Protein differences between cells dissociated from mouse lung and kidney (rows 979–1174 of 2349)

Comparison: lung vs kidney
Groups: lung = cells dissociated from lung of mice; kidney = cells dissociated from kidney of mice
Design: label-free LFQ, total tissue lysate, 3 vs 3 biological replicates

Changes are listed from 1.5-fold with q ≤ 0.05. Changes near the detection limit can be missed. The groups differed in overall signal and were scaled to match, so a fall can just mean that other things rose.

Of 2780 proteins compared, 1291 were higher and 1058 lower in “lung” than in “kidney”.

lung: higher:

| gene name | protein id | factor | q |
| --- | --- | --- | --- |
| Pcbp1 | P60335 | 5.3× | 7e-07 |
| Sars1 | P26638 | 5.2× | 0.0003 |
| Mki67 | E9PVX6 | 5.2× | 0.0002 |
| Nt5c | Q9JM14 | 5.2× | 4e-05 |
| Prkacb | P68181 | 5.1× | 0.0002 |
| Arpc5 | Q9CPW4 | 5.1× | 2e-06 |
| Cndp2 | Q9D1A2 | 5.1× | 3e-06 |
| Psmc4 | P54775 | 5.1× | 3e-06 |
| Pkm | P52480 | 5.1× | 2e-07 |
| Tacstd2 | Q8BGV3 | 5.1× | 1e-05 |
| Psma2 | P49722 | 5× | 1e-05 |
| Capzb | P47757 | 5× | 1e-06 |
| Ppp1r7 | Q3UM45 | 5× | 0.002 |
| Csnk2a1 | Q60737 | 5× | 0.0003 |
| Gart | Q64737 | 5× | 0.002 |
| Matr3 | Q8K310 | 5× | 0.0002 |
| Ywhaz | P63101 | 4.9× | 1e-07 |
| Nudt5 | Q9JKX6 | 4.9× | 0.002 |
| Vamp3 | P63024 | 4.9× | 0.0007 |
| Eif4a3 | Q91VC3 | 4.9× | 2e-05 |
| Tardbp | Q921F2 | 4.9× | 6e-05 |
| Hexb | P20060 | 4.9× | 9e-05 |
| Actr1a | P61164 | 4.9× | 7e-05 |
| Tmem43 | Q9DBS1 | 4.8× | 2e-06 |
| Supt5h | O55201 | 4.8× | 0.0004 |
| Sypl1 | O09117 | 4.8× | 9e-07 |
| Ddx1 | Q91VR5 | 4.8× | 0.003 |
| Xpo1 | Q6P5F9 | 4.8× | 0.006 |
| Abce1 | P61222 | 4.7× | 9e-05 |
| Oxsr1 | Q6P9R2 | 4.7× | 0.002 |
| Arpc3 | Q9JM76 | 4.7× | 7e-06 |
| Snd1 | Q78PY7 | 4.7× | 0.0001 |
| Ncstn | P57716 | 4.7× | 3e-06 |
| Rps17 | P63276 | 4.7× | 3e-06 |
| Clic1 | Q9Z1Q5 | 4.6× | 1e-05 |
| Sptan1 | P16546 | 4.6× | 1e-06 |
| Psmb1 | O09061 | 4.6× | 6e-05 |
| Hist1h2bp/H2bc12/H2bc4/… | Q8CGP2 | 4.5× | 3e-06 |
| Tmx3 | Q8BXZ1 | 4.5× | 3e-06 |
| Pfas | Q5SUR0 | 4.5× | 0.001 |
| Cops2 | P61202 | 4.5× | 0.006 |
| Bloc1s5 | Q8R015 | 4.4× | 0.04 |
| Blmh | Q8R016 | 4.4× | 0.0002 |
| Rps4x | P62702 | 4.4× | 1e-05 |
| Gna13 | P27601 | 4.4× | 1e-05 |
| Eif2s3x | Q9Z0N1 | 4.4× | 0.0001 |
| Bzw1 | Q9CQC6 | 4.4× | 0.002 |
| Psmb3 | Q9R1P1 | 4.4× | 1e-05 |
| Usp14 | Q9JMA1 | 4.4× | 2e-05 |

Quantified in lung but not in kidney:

| gene name | accession | replicates detected |
| --- | --- | --- |
| Fnbp1 | Q80TY0 | 3/3 |
| Cp | Q61147 | 3/3 |
| Nfkb1 | P25799 | 3/3 |
| Pycard | Q9EPB4 | 3/3 |
| Ifitm3 | Q9CQW9 | 3/3 |
| Mylk | Q6PDN3 | 3/3 |
| F2 | P19221 | 3/3 |
| Clec14a | Q8VCP9 | 3/3 |
| Hck | P08103 | 3/3 |
| Dnase2 | P56542 | 3/3 |
| Eif1ax | Q8BMJ3 | 3/3 |
| Sting1 | Q3TBT3 | 3/3 |
| Shtn1 | Q8K2Q9 | 3/3 |
| Raly | Q64012 | 3/3 |
| Cst3 | P21460 | 3/3 |
| Rgs18 | Q99PG4 | 3/3 |
| Sirpa | P97797 | 3/3 |
| Dhrs7 | Q9CXR1 | 3/3 |
| Cdh13 | Q9WTR5 | 3/3 |
| Mapre2 | Q8R001 | 3/3 |
| Lpp | Q8BFW7 | 3/3 |
| Ube2v1 | Q9CZY3 | 3/3 |
| Triap1 | Q9D8Z2 | 3/3 |
| Gnb4 | P29387 | 3/3 |
| Tm9sf4 | Q8BH24 | 3/3 |
| Casp1 | P29452 | 3/3 |
| Sun1 | Q9D666 | 3/3 |
| Gosr2 | O35166 | 3/3 |
| Pcyox1l | Q8C7K6 | 3/3 |
| Rcn1 | Q05186 | 3/3 |
| Mfsd10 | Q9D2V8 | 3/3 |
| Fcer1g | P20491 | 3/3 |
| H2-Q7/H2-Q9 | P14429 | 3/3 |
| Crkl | P47941 | 3/3 |
| Ubash3b | Q8BGG7 | 3/3 |
| Itga5 | P11688 | 3/3 |
| Srp54 | P14576 | 3/3 |
| Copz1 | P61924 | 3/3 |
| Tspan15 | F7BWT7 | 3/3 |
| Abi1 | Q8CBW3 | 3/3 |
| Lsm2 | O35900 | 3/3 |
| Arpp19 | P56212 | 3/3 |
| Efnb1 | P52795 | 3/3 |
| Prrc2a | Q7TSC1 | 3/3 |
| Plbd1 | Q8VCI0 | 3/3 |
| Lsm4 | Q9QXA5 | 3/3 |
| Sf1 | Q64213 | 3/3 |
| Npr1 | P18293 | 3/3 |
| Prkch | P23298 | 3/3 |

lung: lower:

| gene name | accession | factor | q |
| --- | --- | --- | --- |
| Afg1l | Q3V384 | 5.6× | 4e-07 |
| Sdhb | Q9CQA3 | 5.6× | 2e-07 |
| Aldh9a1 | Q9JLJ2 | 5.6× | 6e-06 |
| Aldh4a1 | Q8CHT0 | 5.6× | 9e-05 |
| Timm29 | Q8BGX2 | 5.5× | 7e-06 |
| Lonp1 | Q8CGK3 | 5.5× | 2e-06 |
| Glud1 | P26443 | 5.4× | 8e-08 |
| Ndufa8 | Q9DCJ5 | 5.4× | 5e-06 |
| Idh2 | P54071 | 5.4× | 1e-07 |
| Pc | Q05920 | 5.4× | 2e-07 |
| Mrpl9 | Q99N94 | 5.3× | 4e-05 |
| Etfa | Q99LC5 | 5.3× | 1e-06 |
| Slc25a12 | Q8BH59 | 5.3× | 2e-07 |
| Atp5mg | Q9CPQ8 | 5.2× | 4e-07 |
| Pdk1 | Q8BFP9 | 5.2× | 3e-06 |
| Slc25a11 | Q9CR62 | 5.2× | 6e-07 |
| Cox6c | Q9CPQ1 | 5.2× | 8e-06 |
| Sdha | Q8K2B3 | 5.2× | 3e-07 |
| Isca2 | Q9DCB8 | 5.1× | 8e-06 |
| Slc25a1 | Q8JZU2 | 5.1× | 8e-07 |
| Abhd11 | Q8K4F5 | 5.1× | 8e-05 |
| Acad9 | Q8JZN5 | 5.1× | 5e-05 |
| Gpx1 | P11352 | 5× | 2e-07 |
| Aco2 | Q99KI0 | 5× | 2e-07 |
| Iars2 | Q8BIJ6 | 5× | 7e-07 |
| Gfm1 | Q8K0D5 | 5× | 9e-07 |
| Hibadh | Q99L13 | 5× | 3e-07 |
| Poldip2 | Q91VA6 | 5× | 7e-06 |
| Atad1 | Q9D5T0 | 4.9× | 2e-05 |
| Acot13 | Q9CQR4 | 4.9× | 2e-06 |
| Pcca | Q91ZA3 | 4.9× | 1e-05 |
| Dcakd | Q8BHC4 | 4.9× | 1e-05 |
| Odr4 | Q4PJX1 | 4.9× | 1e-05 |
| Ech1 | O35459 | 4.8× | 1e-06 |
| Pnpt1 | Q8K1R3 | 4.8× | 5e-06 |
| Mrps22 | Q9CXW2 | 4.7× | 5e-06 |
| Nlrx1 | Q3TL44 | 4.7× | 2e-05 |
| Gm2a | Q60648 | 4.7× | 5e-06 |
| Atp5pd | Q9DCX2 | 4.7× | 2e-07 |
| Mrps26 | Q80ZS3 | 4.7× | 5e-05 |
| Mtx1 | P47802 | 4.6× | 1e-06 |
| Cox6a1 | P43024 | 4.6× | 6e-06 |
| Decr1 | Q9CQ62 | 4.6× | 2e-07 |
| Uqcrb | Q9D855 | 4.6× | 1e-06 |
| Uqcrc1 | Q9CZ13 | 4.6× | 2e-07 |
| Hspd1 | P63038 | 4.6× | 2e-07 |
| Rmdn1 | Q9DCV4 | 4.6× | 2e-06 |
| Sirt5 | Q8K2C6 | 4.5× | 3e-06 |
| Ndufa7 | Q9Z1P6 | 4.5× | 5e-07 |

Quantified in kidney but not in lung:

| gene | accession | replicates detected |
| --- | --- | --- |
| Pdzk1ip1 | Q9CQH0 | 3/3 |
| Kl | O35082 | 3/3 |
| Uqcc2 | Q9CQY6 | 3/3 |
| Rdh10 | Q8VCH7 | 3/3 |
| Armc1 | Q9D7A8 | 3/3 |
| Hsd3b2 | P26149 | 3/3 |
| Srpra | Q9DBG7 | 3/3 |
| Mtres1 | Q9CQF4 | 3/3 |
| Pdia5 | Q921X9 | 3/3 |
| Dgat1 | Q9Z2A7 | 3/3 |
| Atp2b4 | Q6Q477 | 3/3 |
| Mrpl51 | Q9CPY1 | 3/3 |
| Enpp1 | P06802 | 3/3 |
| Fastkd2 | Q922E6 | 3/3 |
| Slc9a3 | G3X939 | 3/3 |
| Slc5a11 | Q8K0E3 | 3/3 |
| Emc4 | Q9CZX9 | 3/3 |
| Herpud1 | Q9JJK5 | 3/3 |
| Tmem126b | Q9D1R1 | 3/3 |
| Cyp4v2 | Q9DBW0 | 3/3 |
| Ppcs | Q8VDG5 | 3/3 |
| Sdhaf4 | Q8BTE0 | 3/3 |
| Gas2 | P11862 | 3/3 |
| Dmac2 | Q9D7K5 | 3/3 |
| Pgap1 | Q3UUQ7 | 3/3 |
| Slc34a3 | Q80SU6 | 3/3 |
| Slc2a5 | Q9WV38 | 3/3 |
| Antkmt | Q501J2 | 3/3 |
| Ccny | Q8BGU5 | 3/3 |
| Palm | Q9Z0P4 | 3/3 |
| Gm4952 | Q5FW57 | 3/3 |
| Clcnka | Q9WUB7 | 3/3 |
| Tmem177 | Q8BPE4 | 3/3 |
| Nat8/Nat8b-ps | Q9JIY7 | 3/3 |
| Wfs1 | P56695 | 3/3 |
| Gcnt1 | Q09324 | 3/3 |
| Mtfmt | Q9D799 | 3/3 |
| Ugdh | O70475 | 3/3 |
| Dhx30 | Q99PU8 | 3/3 |
| Pus1 | Q9WU56 | 3/3 |
| Hpn | O35453 | 3/3 |
| Glb1l | Q8VC60 | 3/3 |
| Clcn5 | Q9WVD4 | 3/3 |
| Dnlz | Q9D113 | 3/3 |
| Mrps33 | Q9D2R8 | 3/3 |
| Trabd | Q99JY4 | 3/3 |
| Rab4a | P56371 | 3/3 |
| Cox11 | Q6P8I6 | 3/3 |
| Ykt6 | Q9CQW1 | 3/3 |